# Wdr17, WD repeat domain 17, Rattus norvegicus

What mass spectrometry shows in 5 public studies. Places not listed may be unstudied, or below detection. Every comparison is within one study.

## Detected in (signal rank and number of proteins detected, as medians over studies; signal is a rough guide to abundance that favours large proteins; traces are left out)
  frontal cortex | no. 1600 of 6700 (1 study)
  nucleus accumbens | no. 3400 of 5900 (2 studies, 2800 to 4000)
  hippocampus | no. 5300 of 8900 (2 studies, 4900 to 5700)

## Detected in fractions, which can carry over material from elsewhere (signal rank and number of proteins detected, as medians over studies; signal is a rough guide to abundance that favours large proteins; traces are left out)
  frontal cortex, synaptosomes | no. 1900 of 6700 (1 study)